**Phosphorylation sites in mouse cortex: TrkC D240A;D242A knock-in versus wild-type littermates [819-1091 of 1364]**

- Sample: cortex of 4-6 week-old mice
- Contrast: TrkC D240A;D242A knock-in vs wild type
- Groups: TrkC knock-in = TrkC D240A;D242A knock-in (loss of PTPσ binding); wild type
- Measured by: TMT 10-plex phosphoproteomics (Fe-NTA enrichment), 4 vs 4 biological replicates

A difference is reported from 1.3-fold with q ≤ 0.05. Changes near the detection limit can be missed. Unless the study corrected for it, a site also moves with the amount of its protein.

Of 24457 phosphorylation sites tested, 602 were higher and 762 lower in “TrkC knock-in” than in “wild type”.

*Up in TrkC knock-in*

| gene name | residue | accession | fold | consistent replicates |
| --- | --- | --- | --- | --- |
| Pdgfra | S767 | P26618 | 1.4× | 4/4 |
| Adgrb2 | S1497 | Q8CGM1 | 1.4× | 4/4 |
| Dnajc6 | S461 | Q80TZ3 | 1.4× | 4/4 |
| Unc80 | S423 | Q8BLN6 | 1.4× | 4/4 |
| Slc47a1 | S18 | Q8K0H1 | 1.4× | 4/4 |
| Pdzd8 | S960 | B9EJ80 | 1.4× | 4/4 |
| Mia2 | S1228 | Q91ZV0 | 1.4× | 4/4 |
| Ank3 | S1454 | G5E8K5 | 1.4× | 4/4 |
| Pkn1 | S377 | P70268 | 1.4× | 4/4 |
| Grin2a | S929 | P35436 | 1.4× | 4/4 |
| Aimp2 | S36 | Q8R010 | 1.4× | 4/4 |
| Dock4 | S1726 | P59764 | 1.4× | 4/4 |
| Nf1 | S659 | Q04690 | 1.4× | 4/4 |
| Prdm8 | S506 | Q8BZ97 | 1.4× | 4/4 |
| Csrp1 | S116 | P97315 | 1.4× | 4/4 |
| Shank3 | S985 | Q4ACU6 | 1.4× | 4/4 |
| Grin2a | T1164 | P35436 | 1.4× | 4/4 |
| Arhgef2 | T811 | Q60875 | 1.4× | 4/4 |
| Tbc1d15 | S201+S203 | Q9CXF4 | 1.4× | 4/4 |
| Iws1 | S321 | Q8C1D8 | 1.3× | 4/4 |
| Ccdc88a | S1584+S1588 | Q5SNZ0 | 1.3× | 4/4 |
| Camsap2 | T1452 | Q8C1B1 | 1.3× | 4/4 |
| Tnik | S672+S678 | P83510 | 1.3× | 4/4 |
| Cherp | S913 | Q8CGZ0 | 1.3× | 4/4 |
| Sorbs2 | S450+S456 | Q3UTJ2 | 1.3× | 4/4 |
| Kcnk2 | S348 | P97438 | 1.3× | 4/4 |
| Yod1 | S125 | Q8CB27 | 1.3× | 4/4 |
| Pkp4 | S446 | Q68FH0 | 1.3× | 4/4 |
| Ate1 | S149 | Q9Z2A5 | 1.3× | 4/4 |
| Agap2 | S856+S859 | Q3UHD9 | 1.3× | 4/4 |
| Nipbl | T724 | Q6KCD5 | 1.3× | 4/4 |
| Mbp | T196+S201 | P04370 | 1.3× | 4/4 |
| Osbpl11 | S210 | Q8CI95 | 1.3× | 4/4 |
| Gprin1 | S7 | Q3UNH4 | 1.3× | 4/4 |
| Jmjd1c | S1145 | Q69ZK6 | 1.3× | 4/4 |
| Myo16 | S1906 | Q5DU14 | 1.3× | 4/4 |
| Cdk5r1 | S59 | P61809 | 1.3× | 4/4 |
| Mapkap1 | S84+T86 | Q8BKH7 | 1.3× | 4/4 |
| Sltm | S812 | Q8CH25 | 1.3× | 4/4 |
| Arfgef2 | S1036 | A2A5R2 | 1.3× | 4/4 |
| Otud7a | S515 | Q8R554 | 1.3× | 4/4 |
| Agap2 | S642 | Q3UHD9 | 1.3× | 4/4 |
| Nsmf | S166 | Q99NF2 | 1.3× | 4/4 |
| Srgap2 | S845 | Q91Z67 | 1.3× | 4/4 |
| Myh10 | S1935+S1939 | Q61879 | 1.3× | 4/4 |
| Gap43 | T47 | P06837 | 1.3× | 4/4 |
| Lrrc7 | S850 | Q80TE7 | 1.3× | 4/4 |
| Git1 | S601+S605 | Q68FF6 | 1.3× | 4/4 |
| Ccser1 | S772 | Q8C0C4 | 1.3× | 4/4 |
| Sacs | S1781 | Q9JLC8 | 1.3× | 4/4 |
| Ufl1 | S431 | Q8CCJ3 | 1.3× | 4/4 |
| Rapgef2 | T526 | Q8CHG7 | 1.3× | 4/4 |
| Mef2c | S222+S228 | Q8CFN5 | 1.3× | 4/4 |
| Sipa1l1 | S1507 | Q8C0T5 | 1.3× | 4/4 |
| Rtn4 | S105+S109 | Q99P72 | 1.3× | 4/4 |
| Cnot2 | S170 | Q8C5L3 | 1.3× | 4/4 |
| Kcnj16 | S374 | Q9Z307 | 1.3× | 4/4 |
| Rbm10 | S845 | Q99KG3 | 1.3× | 4/4 |
| Vipas39 | S119+S122 | Q8BGQ1 | 1.3× | 4/4 |
| Scn3a | S554+S558 | A2ASI5 | 1.3× | 4/4 |
| Minar1 | S389 | Q8K3V7 | 1.3× | 4/4 |
| Cdkl5 | S543 | Q3UTQ8 | 1.3× | 4/4 |
| Ppp1r13b | S564 | Q62415 | 1.3× | 4/4 |
| Fn1 | S2475 | P11276 | 1.3× | 4/4 |
| Stim2 | S523 | P83093 | 1.3× | 4/4 |
| Eif4g1 | S708 | Q6NZJ6 | 1.3× | 4/4 |
| Bltp1 | S1206 | A2AAE1 | 1.3× | 4/4 |
| Unc5d | S458 | Q8K1S2 | 1.3× | 4/4 |
| Eif4enif1 | S137 | Q9EST3 | 1.3× | 4/4 |
| Zfyve19 | S219 | Q9DAZ9 | 1.3× | 4/4 |
| Scn1a | S1939 | A2APX8 | 1.3× | 4/4 |
| Dlgap2 | S74 | Q8BJ42 | 1.3× | 4/4 |
| Nab1 | S327 | Q61122 | 1.3× | 4/4 |
| P01741 | S17 | P01741 | 1.3× | 4/4 |
| Cdk14 | S459 | O35495 | 1.3× | 4/4 |
| Phf24 | S18 | Q80TL4 | 1.3× | 4/4 |
| Pnma2 | S250 | Q8BHK0 | 1.3× | 4/4 |
| Map4k4 | S646 | P97820 | 1.3× | 4/4 |
| Dtx3 | S14 | Q80V91 | 1.3× | 4/4 |
| Slain2 | S354 | Q8CI08 | 1.3× | 4/4 |
| Cep170b | S1186 | Q80U49 | 1.3× | 4/4 |
| Bmpr2 | S586 | O35607 | 1.3× | 4/4 |
| Pag1 | S292+S295 | Q3U1F9 | 1.3× | 4/4 |
| Lzts1 | S233 | P60853 | 1.3× | 4/4 |
| Map2 | S764 | P20357 | 1.3× | 4/4 |
| Grin1 | S890 | P35438 | 1.3× | 4/4 |
| Elfn2 | S647+T655 | Q68FM6 | 1.3× | 4/4 |
| Prrt3 | S820 | Q6PE13 | 1.3× | 4/4 |
| Map3k10 | S489 | Q66L42 | 1.3× | 4/4 |
| Smc5 | S25 | Q8CG46 | 1.3× | 4/4 |
| Snap91/Picalm | S107 | Q61548 | 1.3× | 4/4 |
| Map2 | S790 | P20357 | 1.3× | 4/4 |
| Trip12 | S430 | G5E870 | 1.3× | 4/4 |
| Map1b | S1422 | P14873 | 1.3× | 4/4 |
| Sorbs1 | S838 | Q62417 | 1.3× | 4/4 |
| Map4k5 | T400 | Q8BPM2 | 1.3× | 4/4 |
| Slc6a15 | S683+S686 | Q8BG16 | 1.3× | 4/4 |
| Nicn1 | S142 | Q9CQM0 | 1.3× | 4/4 |
| Tmcc1 | S378 | Q69ZZ6 | 1.3× | 4/4 |
| Lrp1 | S4521 | Q91ZX7 | 1.3× | 4/4 |
| Sik3 | T221 | Q6P4S6 | 1.3× | 4/4 |
| Luzp1 | S773 | Q8R4U7 | 1.3× | 4/4 |
| Gnl1 | S68 | P36916 | 1.3× | 4/4 |
| Astn2 | S389 | Q80Z10 | 1.3× | 4/4 |
| Ankrd13d | S552+T556+S559 | Q6PD24 | 1.3× | 4/4 |
| Foxo1 | S316 | Q9R1E0 | 1.3× | 4/4 |
| Klc2 | S550 | O88448 | 1.3× | 4/4 |
| Pnpla6 | S351 | Q3TRM4 | 1.3× | 4/4 |
| Gabbr2 | T762 | Q80T41 | 1.3× | 4/4 |
| Tent4b | S545 | Q68ED3 | 1.3× | 4/4 |
| Bltp3b | S967 | A2RSJ4 | 1.3× | 4/4 |
| Fam114a2 | S205 | Q8VE88 | 1.3× | 4/4 |
| Spry2 | T298 | Q9QXV8 | 1.3× | 4/4 |
| Scn2a | S1992 | B1AWN6 | 1.3× | 4/4 |
| Agap2 | S833+T838 | Q3UHD9 | 1.3× | 4/4 |
| Nucks1 | S54+S58+S61 | Q80XU3 | 1.3× | 4/4 |
| Cacna1e | S873 | Q61290 | 1.3× | 4/4 |
| Gnl1 | S8 | P36916 | 1.3× | 4/4 |
| Trank1 | S735+S742 | Q8BV79 | 1.3× | 4/4 |
| Zranb2 | S181+S188 | Q9R020 | 1.3× | 4/4 |
| Srcin1 | T92 | Q9QWI6 | 1.3× | 4/4 |
| Suco | S1222+S1225 | Q8C341 | 1.3× | 4/4 |
| Tnik | S519 | P83510 | 1.3× | 4/4 |
| Shc3 | T268 | Q61120 | 1.3× | 4/4 |
| Wdr7 | T926 | Q920I9 | 1.3× | 4/4 |
| Ppp1r12a | S445 | Q9DBR7 | 1.3× | 4/4 |
| Snupn | S165 | Q80W37 | 1.3× | 4/4 |
| Scn1a | S623 | A2APX8 | 1.3× | 4/4 |
| Dmxl2 | T2017 | Q8BPN8 | 1.3× | 4/4 |
| Eea1 | S15 | Q8BL66 | 1.3× | 4/4 |
| Cep170 | S662 | Q6A065 | 1.3× | 4/4 |
| Myh9 | T1939+S1943 | Q8VDD5 | 1.3× | 4/4 |
| Afdn | S216 | Q9QZQ1 | 1.3× | 4/4 |
| Maged1 | T312 | Q9QYH6 | 1.3× | 4/4 |
| Bag6 | S1139 | Q9Z1R2 | 1.3× | 4/4 |
| Prp4k | S431 | Q61136 | 1.3× | 4/4 |

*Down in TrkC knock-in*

| symbol | residue | accession | fold | consistent replicates |
| --- | --- | --- | --- | --- |
| Hecw2 | S525 | Q6I6G8 | 1.5× | 4/4 |
| Ppp2r1a | S120 | Q76MZ3 | 1.5× | 4/4 |
| Abl1 | S878 | P00520 | 1.4× | 4/4 |
| Bsn | S2645+S2647 | O88737 | 1.4× | 4/4 |
| Trappc1 | S132 | Q5NCF2 | 1.4× | 4/4 |
| Cul4b | S149 | A2A432 | 1.4× | 4/4 |
| Pitpnm1 | S316 | O35954 | 1.4× | 4/4 |
| Chl1 | S1151 | P70232 | 1.4× | 4/4 |
| Map1b | S1662 | P14873 | 1.4× | 4/4 |
| Map1b | S608 | P14873 | 1.4× | 4/4 |
| Wnk2 | S107 | Q3UH66 | 1.4× | 4/4 |
| Dop1b | S597 | Q3UHQ6 | 1.4× | 4/4 |
| Osbp2 | S284 | Q5QNQ6 | 1.4× | 4/4 |
| Inpp5f | S258+T261 | Q8CDA1 | 1.4× | 4/4 |
| Ptk2 | S840 | P34152 | 1.4× | 4/4 |
| Sh3bp5l | S361 | Q99LH9 | 1.4× | 4/4 |
| Apba1 | S87 | B2RUJ5 | 1.4× | 4/4 |
| Iqsec2 | S491 | Q5DU25 | 1.4× | 4/4 |
| Mast3 | S1151+S1156 | Q3U214 | 1.4× | 4/4 |
| Kcnh5 | S888 | Q920E3 | 1.4× | 4/4 |
| Prkcq | S676 | Q02111 | 1.4× | 4/4 |
| Gon4l | S1412 | Q9DB00 | 1.4× | 4/4 |
| Rgs14 | S218 | P97492 | 1.4× | 4/4 |
| Kcna2 | S447+S449 | P63141 | 1.4× | 4/4 |
| Stk39 | S383 | Q9Z1W9 | 1.4× | 4/4 |
| Astn1 | S326+S327 | Q61137 | 1.4× | 4/4 |
| Plcb1 | S982+S987 | Q9Z1B3 | 1.4× | 4/4 |
| Srrm2 | T1467 | Q8BTI8 | 1.4× | 4/4 |
| Thrap3 | S55 | Q569Z6 | 1.4× | 4/4 |
| Bcl11b | S762 | Q99PV8 | 1.4× | 4/4 |
| Mfap3l | S298+S307 | Q9D3X9 | 1.4× | 4/4 |
| Unc80 | S166 | Q8BLN6 | 1.4× | 4/4 |
| Cacng4 | S228+Y230 | Q9JJV4 | 1.4× | 4/4 |
| Rprd1b | S164 | Q9CSU0 | 1.4× | 4/4 |
| Pde8a | S375 | O88502 | 1.4× | 4/4 |
| Hnrnpd | S82+S83 | Q60668 | 1.4× | 4/4 |
| Eif5b | S187 | Q05D44 | 1.4× | 4/4 |
| Ctps1 | S562 | P70698 | 1.4× | 4/4 |
| Sfr1 | S115 | Q8BP27 | 1.4× | 4/4 |
| Bcar3 | S72 | Q9QZK2 | 1.4× | 4/4 |
| Ppp2r5a | S41 | Q6PD03 | 1.4× | 4/4 |
| Ahi1 | T122 | Q8K3E5 | 1.4× | 4/4 |
| Irs2 | T401 | P81122 | 1.4× | 4/4 |
| Map1a | S1071 | Q9QYR6 | 1.4× | 4/4 |
| Lrrc8c | S215 | Q8R502 | 1.4× | 4/4 |
| Arel1 | T343 | Q8CHG5 | 1.4× | 4/4 |
| Mast3 | S702 | Q3U214 | 1.4× | 4/4 |
| Ppp1r12a | S422 | Q9DBR7 | 1.4× | 4/4 |
| Cap1 | S34 | P40124 | 1.4× | 4/4 |
| Zc3h13 | S408 | E9Q784 | 1.4× | 4/4 |
| Necap1 | S34 | Q9CR95 | 1.4× | 4/4 |
| Rabl6 | S638 | Q5U3K5 | 1.4× | 4/4 |
| Gnl1 | S51 | P36916 | 1.4× | 4/4 |
| Cox4i1 | S58 | P19783 | 1.4× | 4/4 |
| Rell1 | S110 | Q8K2J7 | 1.4× | 4/4 |
| Arhgap23 | S829 | Q69ZH9 | 1.4× | 4/4 |
| Plek | S117 | Q9JHK5 | 1.4× | 4/4 |
| Crmp1 | S8 | P97427 | 1.4× | 4/4 |
| Phc3 | S884 | Q8CHP6 | 1.4× | 4/4 |
| Dnmt1 | S280+S281 | P13864 | 1.4× | 4/4 |
| Sorbs1 | S395+S400+S407 | Q62417 | 1.4× | 4/4 |
| Sipa1l1 | S1422 | Q8C0T5 | 1.4× | 4/4 |
| Ddx50 | S41 | Q99MJ9 | 1.4× | 4/4 |
| Frmd4b | S695 | Q920B0 | 1.4× | 4/4 |
| Epb41l3 | T529 | Q9WV92 | 1.4× | 4/4 |
| Vps33a | S277 | Q9D2N9 | 1.4× | 4/4 |
| Bsn | S2908 | O88737 | 1.4× | 4/4 |
| Llgl1 | S982+S986 | Q80Y17 | 1.4× | 4/4 |
| Asap1 | S854 | Q9QWY8 | 1.4× | 4/4 |
| Palld | S1129 | Q9ET54 | 1.4× | 4/4 |
| Ppp1r9b | S17 | Q6R891 | 1.4× | 4/4 |
| Ndrg3 | T370 | Q9QYF9 | 1.4× | 4/4 |
| Jph3 | S654 | Q9ET77 | 1.4× | 4/4 |
| Erc2 | S946 | Q6PH08 | 1.4× | 4/4 |
| Pcm1 | S1301 | Q9R0L6 | 1.4× | 4/4 |
| Add1 | S427+S431 | Q9QYC0 | 1.4× | 4/4 |
| Cep170 | S1008+S1031 | Q6A065 | 1.4× | 4/4 |
| Atp1a1 | S47 | Q8VDN2 | 1.4× | 4/4 |
| Dclk1 | S352+S353 | Q9JLM8 | 1.4× | 4/4 |
| Ppig | S395 | A2AR02 | 1.4× | 4/4 |
| Bsn | S600 | O88737 | 1.4× | 4/4 |
| Bltp3b | S1131 | A2RSJ4 | 1.4× | 4/4 |
| Wac | S64+Y69+S70 | Q924H7 | 1.4× | 4/4 |
| Speg | S860 | Q62407 | 1.4× | 4/4 |
| Ip6k1 | S127 | Q6PD10 | 1.4× | 4/4 |
| Sptbn1 | S2315+S2318+T2319 | Q62261 | 1.4× | 4/4 |
| Srgap3 | S759 | Q812A2 | 1.4× | 4/4 |
| Kcna3 | S457+S464 | P16390 | 1.4× | 4/4 |
| Clasp2 | S614 | Q8BRT1 | 1.4× | 4/4 |
| Map1s | S471 | Q8C052 | 1.4× | 4/4 |
| Nckipsd | T173 | Q9ESJ4 | 1.4× | 4/4 |
| Map1a | S1289 | Q9QYR6 | 1.4× | 4/4 |
| Fhod1 | S514 | Q6P9Q4 | 1.4× | 4/4 |
| Fbxo41 | S476 | Q6NS60 | 1.4× | 4/4 |
| Pkp4 | S405 | Q68FH0 | 1.4× | 4/4 |
| Pacs1 | S527+S532 | Q8K212 | 1.4× | 4/4 |
| Atcay | S46+S54 | Q8BHE3 | 1.4× | 4/4 |
| Mtcl1 | S1655 | Q3UHU5 | 1.4× | 4/4 |
| Prrc2a | S1087 | Q7TSC1 | 1.4× | 4/4 |
| Dop1b | S719 | Q3UHQ6 | 1.4× | 4/4 |
| Prrc2b | S999 | Q7TPM1 | 1.4× | 4/4 |
| Tom1 | S208 | O88746 | 1.4× | 4/4 |
| Tuba1a | T73 | P68369 | 1.4× | 4/4 |
| Brwd1 | S1857 | Q921C3 | 1.4× | 4/4 |
| Aatk | S516 | Q80YE4 | 1.4× | 4/4 |
| Ralbp1 | S34 | Q62172 | 1.4× | 4/4 |
| Drd1 | S445 | Q61616 | 1.4× | 4/4 |
| Arpc1b | S310 | Q9WV32 | 1.4× | 4/4 |
| Gpr158 | S694 | Q8C419 | 1.4× | 4/4 |
| Kif21a | S1121+S1122+S1130 | Q9QXL2 | 1.4× | 4/4 |
| Mtmr1 | S47 | Q9Z2C4 | 1.4× | 4/4 |
| Prpf31 | S439 | Q8CCF0 | 1.4× | 4/4 |
| Jcad | S1027 | Q5DTX6 | 1.4× | 4/4 |
| Add2 | S602 | Q9QYB8 | 1.4× | 4/4 |
| Arhgef12 | S41 | Q8R4H2 | 1.4× | 4/4 |
| C2cd2l | S623 | Q80X80 | 1.4× | 4/4 |
| Snip1 | S144 | Q8BIZ6 | 1.4× | 4/4 |
| Fut8 | S278 | Q9WTS2 | 1.4× | 4/4 |
| Sorbs1 | S794 | Q62417 | 1.4× | 4/4 |
| Grin2b | S1061 | Q01097 | 1.4× | 4/4 |
| Myh10 | S1956 | Q61879 | 1.4× | 4/4 |
| Bltp3b | S988 | A2RSJ4 | 1.4× | 4/4 |
| Mff | T89 | Q6PCP5 | 1.4× | 4/4 |
| Srgap3 | S837 | Q812A2 | 1.4× | 4/4 |
| Slc1a2 | S24 | P43006 | 1.4× | 4/4 |
| Iqsec2 | S617 | Q5DU25 | 1.4× | 4/4 |
| Tnrc6c | S465 | Q3UHC0 | 1.4× | 4/4 |
| Ctnnd2 | S1087 | O35927 | 1.4× | 4/4 |
| Sh3rf2 | S665 | Q8BZT2 | 1.4× | 4/4 |
| Mtmr3 | S613 | Q8K296 | 1.4× | 4/4 |
| Got2 | T332 | P05202 | 1.4× | 4/4 |
| Rab3gap1 | S83 | Q80UJ7 | 1.4× | 4/4 |
| Fmn2 | S409+S413 | Q9JL04 | 1.4× | 4/4 |
| Ppig | S532+S534 | A2AR02 | 1.4× | 4/4 |
| Pak5 | T317 | Q8C015 | 1.4× | 4/4 |
| Sorcs3 | S161 | Q8VI51 | 1.4× | 4/4 |
| Gas2l1 | S306 | Q8JZP9 | 1.4× | 4/4 |